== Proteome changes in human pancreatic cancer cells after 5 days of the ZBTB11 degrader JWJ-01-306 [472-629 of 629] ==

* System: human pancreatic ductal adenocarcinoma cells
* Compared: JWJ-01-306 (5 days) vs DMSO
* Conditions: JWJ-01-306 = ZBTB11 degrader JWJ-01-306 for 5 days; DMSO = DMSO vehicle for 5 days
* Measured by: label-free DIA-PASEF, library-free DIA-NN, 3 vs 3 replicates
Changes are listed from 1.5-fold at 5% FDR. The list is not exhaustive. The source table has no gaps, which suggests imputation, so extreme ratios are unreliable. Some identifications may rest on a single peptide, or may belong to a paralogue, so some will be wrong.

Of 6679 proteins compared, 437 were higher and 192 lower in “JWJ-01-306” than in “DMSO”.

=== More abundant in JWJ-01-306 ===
SEC23-interacting protein (SEC23IP): 1.6x, 3/3 agree; Cytochrome P450 1B1 (CYP1B1): 1.6x, 3/3 agree; RNA-binding protein 47 (RBM47): 1.6x, 3/3 agree; Costars family protein ABRACL (ABRACL): 1.6x, 3/3 agree; Tumor necrosis factor receptor superfamily member 10D (TNFRSF10D): 1.6x, 3/3 agree; Aldo-keto reductase family 1 member C3 (AKR1C3/AKR1C2/AKR1C1): 1.6x, 3/3 agree; Protein RER1 (RER1): 1.6x, 3/3 agree; 2-hydroxyacyl-CoA lyase 2 (ILVBL): 1.6x, 3/3 agree; Coatomer subunit beta' (COPB2): 1.6x, 3/3 agree; V-type proton ATPase 116 kDa subunit a 2 (ATP6V0A2): 1.6x, 3/3 agree; Mitogen-activated protein kinase kinase kinase kinase 2 (MAP4K2): 1.6x, 3/3 agree; Calcium-binding and coiled-coil domain-containing protein 2 (CALCOCO2): 1.6x, 3/3 agree; Vitamin K epoxide reductase complex subunit 1 (VKORC1): 1.6x, 3/3 agree; Xaa-Pro aminopeptidase 1 (XPNPEP1): 1.6x, 3/3 agree; CD9 antigen (CD9): 1.6x, 3/3 agree; Glucose-6-phosphatase 3 (G6PC3): 1.6x, 3/3 agree.
Aldo-keto reductase family 1 member C1 (AKR1C1): 1.6x, 3/3 agree; Golgi resident protein GCP60 (ACBD3): 1.6x, 3/3 agree; Rab11 family-interacting protein 1 (RAB11FIP1/RAB11FIP2): 1.6x, 3/3 agree; Glucosamine-6-phosphate deaminase 2 (GNPDA2): 1.6x, 3/3 agree; Small COPII coat GTPase SAR1B (SAR1B): 1.6x, 3/3 agree; Hsp90 co-chaperone Cdc37-like 1 (CDC37L1): 1.6x, 3/3 agree; Cytosolic arginine sensor for mTORC1 subunit 1 (CASTOR1): 1.6x, 3/3 agree; Dickkopf-related protein 3 (DKK3): 1.6x, 3/3 agree; Sulfotransferase 1A1 (SULT1A1): 1.6x, 3/3 agree; Protein MON2 homolog (MON2): 1.6x, 3/3 agree; Protein disulfide isomerase CRELD2 (CRELD2): 1.6x, 3/3 agree; Dolichyl-diphosphooligosaccharide--protein glycosyltransferase subunit DAD1 (DAD1): 1.6x, 3/3 agree; Coatomer subunit delta (ARCN1): 1.6x, 3/3 agree; Transmembrane protein 120A (TMEM120A): 1.6x, 3/3 agree; Follistatin-related protein 1 (FSTL1): 1.6x, 3/3 agree; Coiled-coil and C2 domain-containing protein 1B (CC2D1B): 1.6x, 3/3 agree.
Protein transport protein Sec23B (SEC23B): 1.6x, 3/3 agree; Selenoprotein N (SELENON): 1.6x, 3/3 agree; Solute carrier family 2, facilitated glucose transporter member 6 (SLC2A6): 1.6x, 3/3 agree; Myeloid-associated differentiation marker (MYADM): 1.6x, 3/3 agree; GrpE protein homolog 2, mitochondrial (GRPEL2): 1.6x, 3/3 agree; Ras-related protein Rab-13 (RAB13/RAB15/RAB8A/…): 1.6x, 3/3 agree; Peroxiredoxin-4 (PRDX4): 1.6x, 3/3 agree; 5-oxoprolinase (OPLAH): 1.6x, 3/3 agree; Beta-1,4-glucuronyltransferase 1 (B4GAT1): 1.6x, 3/3 agree; UDP-glucose 4-epimerase (GALE): 1.6x, 3/3 agree; Protein transport protein Sec23A (SEC23A/SEC23B): 1.6x, 3/3 agree; Vesicle transport protein SEC20 (BNIP1): 1.6x, 3/3 agree; Translocon-associated protein subunit alpha (SSR1): 1.6x, 3/3 agree; Coiled-coil domain-containing protein 178 (CCDC178): 1.6x, 3/3 agree; Glutamine-dependent NAD(+) synthetase (NADSYN1): 1.6x, 3/3 agree; Transport and Golgi organization protein 1 homolog (MIA3): 1.6x, 3/3 agree.
Ferroptosis suppressor protein 1 (AIFM2): 1.6x, 3/3 agree; Protein ARV1 (ARV1): 1.6x, 3/3 agree; Mitochondrial carrier homolog 1 (MTCH1): 1.6x, 3/3 agree; Microsomal glutathione S-transferase 1 (MGST1): 1.6x, 3/3 agree; Actin, cytoplasmic 2 (ACTG1/ACTG2/ACTC1): 1.6x, 3/3 agree; Ras-related protein Rab-7L1 (RAB29): 1.6x, 3/3 agree; Transmembrane 9 superfamily member 2 (TM9SF2): 1.6x, 3/3 agree; ERO1-like protein beta (ERO1B/ERO1A): 1.6x, 3/3 agree; Coatomer subunit beta (COPB1): 1.6x, 3/3 agree; Vesicular integral-membrane protein VIP36 (LMAN2): 1.6x, 3/3 agree; E3 ubiquitin-protein ligase PPP1R11 (PPP1R11): 1.6x, 3/3 agree; Protein disulfide isomerase CRELD1 (CRELD1): 1.6x, 3/3 agree; Glutamate--cysteine ligase catalytic subunit (GCLC): 1.6x, 3/3 agree; Coatomer subunit alpha (COPA): 1.6x, 3/3 agree; COX assembly mitochondrial protein 2 homolog (CMC2): 1.6x, 3/3 agree; CAP-Gly domain-containing linker protein 2 (CLIP2): 1.6x, 3/3 agree.
Sigma intracellular receptor 2 (TMEM97): 1.6x, 3/3 agree; Annexin A5 (ANXA5): 1.6x, 3/3 agree; Conserved oligomeric Golgi complex subunit 4 (COG4): 1.6x, 3/3 agree; Ribokinase (RBKS): 1.6x, 3/3 agree; ER membrane protein complex subunit 2 (EMC2): 1.6x, 3/3 agree; NAD-dependent protein deacetylase sirtuin-2 (SIRT2): 1.6x, 3/3 agree; UPF0669 protein C6orf120 (C6orf120): 1.6x, 3/3 agree; Tectonin beta-propeller repeat-containing protein 1 (TECPR1): 1.6x, 3/3 agree; Kynureninase (KYNU): 1.6x, 3/3 agree; DnaJ homolog subfamily C member 10 (DNAJC10): 1.6x, 3/3 agree; Ras-related protein Rab-14 (RAB14): 1.6x, 3/3 agree; Alpha-1,3-mannosyl-glycoprotein 2-beta-N-acetylglucosaminyltransferase (MGAT1): 1.6x, 3/3 agree; Reticulocalbin-1 (RCN1): 1.6x, 3/3 agree; Signal peptidase complex subunit 2 (SPCS2): 1.6x, 3/3 agree; 8-oxo-dGDP phosphatase NUDT18 (NUDT18): 1.6x, 3/3 agree; Phosphorylase b kinase regulatory subunit alpha, skeletal muscle isoform (PHKA1): 1.6x, 3/3 agree.
Membrane-associated progesterone receptor component 2 (PGRMC2): 1.6x, 3/3 agree; V-type proton ATPase 116 kDa subunit a 1 (ATP6V0A1): 1.6x, 3/3 agree; Aspartate aminotransferase, cytoplasmic (GOT1): 1.6x, 3/3 agree; ADP-ribosylation factor GTPase-activating protein 1 (ARFGAP1): 1.6x, 3/3 agree; Transmembrane protein 104 (TMEM104): 1.6x, 3/3 agree; Signal peptide peptidase (HM13): 1.6x, 3/3 agree; BET1 homolog (BET1): 1.6x, 3/3 agree; ELMO domain-containing protein 2 (ELMOD2): 1.6x, 3/3 agree; GDP-L-fucose synthase (GFUS): 1.6x, 3/3 agree; Selenoprotein M (SELENOM): 1.5x, 3/3 agree; RWD domain-containing protein 1 (RWDD1): 1.5x, 3/3 agree; Dolichyl-phosphate beta-glucosyltransferase (ALG5): 1.5x, 3/3 agree; ER membrane protein complex subunit 1 (EMC1): 1.5x, 3/3 agree; N-acetylgalactosamine kinase (GALK2): 1.5x, 3/3 agree; Metalloproteinase inhibitor 1 (TIMP1): 1.5x, 3/3 agree; Geranylgeranyl pyrophosphate synthase (GGPS1): 1.5x, 3/3 agree.
Complex I assembly factor TIMMDC1, mitochondrial (TIMMDC1): 1.5x, 3/3 agree; Partner of Y14 and mago (PYM1): 1.5x, 3/3 agree; Synaptic vesicle membrane protein VAT-1 homolog (VAT1): 1.5x, 3/3 agree; Vesicle transport protein USE1 (USE1): 1.5x, 3/3 agree; Vesicle-trafficking protein SEC22a (SEC22A): 1.5x, 3/3 agree; Calcium load-activated calcium channel (TMCO1): 1.5x, 3/3 agree; Alpha-2-macroglobulin receptor-associated protein (LRPAP1): 1.5x, 3/3 agree; Golgi apparatus protein 1 (GLG1): 1.5x, 3/3 agree; Ubiquitin-like modifier-activating enzyme 6 (UBA6): 1.5x, 3/3 agree; Inositol hexakisphosphate and diphosphoinositol-pentakisphosphate kinase 2 (PPIP5K2): 1.5x, 3/3 agree; FHF complex subunit HOOK interacting protein 2A (FHIP2A): 1.5x, 3/3 agree; Surfeit locus protein 4 (SURF4): 1.5x, 3/3 agree; Conserved oligomeric Golgi complex subunit 8 (COG8): 1.5x, 3/3 agree; Beta-2-microglobulin (B2M): 1.5x, 3/3 agree; ATP-binding cassette sub-family D member 3 (ABCD3): 1.5x, 3/3 agree; CDK5 regulatory subunit-associated protein 3 (CDK5RAP3): 1.5x, 3/3 agree.
Protein-S-isoprenylcysteine O-methyltransferase (ICMT): 1.5x, 3/3 agree; Secernin-2 (SCRN2): 1.5x, 3/3 agree; Bifunctional epoxide hydrolase 2 (EPHX2): 1.5x, 3/3 agree; Transmembrane protein 214 (TMEM214): 1.5x, 3/3 agree; Sulfiredoxin-1 (SRXN1): 1.5x, 3/3 agree; Ribosome-binding protein 1 (RRBP1): 1.5x, 3/3 agree; Ganglioside-induced differentiation-associated protein 2 (GDAP2): 1.5x, 3/3 agree; ADP-ribosylation factor GTPase-activating protein 3 (ARFGAP3): 1.5x, 3/3 agree; Pleckstrin homology domain-containing family A member 1 (PLEKHA1): 1.5x, 3/3 agree; Autophagy-related protein 2 homolog A (ATG2A): 1.5x, 3/3 agree; ER membrane protein complex subunit 3 (EMC3): 1.5x, 3/3 agree; Solute carrier family 12 member 4 (SLC12A4): 1.5x, 3/3 agree; DNA excision repair protein ERCC-5 (ERCC5): 1.5x, 3/3 agree; Pituitary tumor-transforming gene 1 protein-interacting protein (PTTG1IP): 1.5x, 3/3 agree; Phosphorylase b kinase gamma catalytic chain, liver/testis isoform (PHKG2): 1.5x, 3/3 agree; V-type proton ATPase subunit d 1 (ATP6V0D1): 1.5x, 3/3 agree.
Protein CutA (CUTA): 1.5x, 3/3 agree; Peptidyl-prolyl cis-trans isomerase FKBP10 (FKBP10): 1.5x, 3/3 agree; Schlafen family member 5 (SLFN5): 1.5x, 3/3 agree; Adenosine 5'-monophosphoramidase HINT3 (HINT3): 1.5x, 3/3 agree; Caspase-4 (CASP4): 1.5x, 3/3 agree; Protein FAM98A (FAM98A): 1.5x, 3/3 agree; Methylenetetrahydrofolate reductase (NADPH) (MTHFR): 1.5x, 3/3 agree; Protein S100-A6 (S100A6): 1.5x, 3/3 agree; Ephrin type-A receptor 2 (EPHA2): 1.5x, 3/3 agree; Rho guanine nucleotide exchange factor 1 (ARHGEF1): 1.5x, 3/3 agree; Ethanolamine-phosphate cytidylyltransferase (PCYT2): 1.5x, 3/3 agree; Nucleoside diphosphate phosphatase ENTPD5 (ENTPD5): 1.5x, 3/3 agree; GDP-fucose protein O-fucosyltransferase 2 (POFUT2): 1.5x, 3/3 agree; Metalloreductase STEAP2 (STEAP2): 1.5x, 3/3 agree; Adenosine 3'-phospho 5'-phosphosulfate transporter 1 (SLC35B2): 1.5x, 3/3 agree; Asparagine synthetase [glutamine-hydrolyzing] (ASNS): 1.5x, 3/3 agree.
Transmembrane protein 106B (TMEM106B): 1.5x, 3/3 agree; F-BAR and double SH3 domains protein 1 (FCHSD1): 1.5x, 3/3 agree; N-acetylglucosamine-6-phosphate deacetylase (AMDHD2): 1.5x, 3/3 agree; Threonine--tRNA ligase 2, cytoplasmic (TARS3/TARS1): 1.5x, 3/3 agree; Lysosome-associated membrane glycoprotein 1 (LAMP1): 1.5x, 3/3 agree; Signal peptidase complex subunit 3 (SPCS3): 1.5x, 3/3 agree; EH domain-containing protein 4 (EHD4): 1.5x, 3/3 agree; Sorting nexin-24 (SNX24): 1.5x, 3/3 agree; Kinesin light chain 1 (KLC1/KLC2/KLC4): 1.5x, 3/3 agree; UbiA prenyltransferase domain-containing protein 1 (UBIAD1): 1.5x, 3/3 agree; Putative dehydrogenase/reductase SDR family member 4-like 1 (DHRS4L1/DHRS4): 1.5x, 3/3 agree; Kinesin-like protein KIF13B (KIF13B): 1.5x, 3/3 agree; Methylmalonyl-CoA epimerase, mitochondrial (MCEE): 1.5x, 3/3 agree; Armadillo repeat-containing X-linked protein 2 (ARMCX2): 1.5x, 3/3 agree.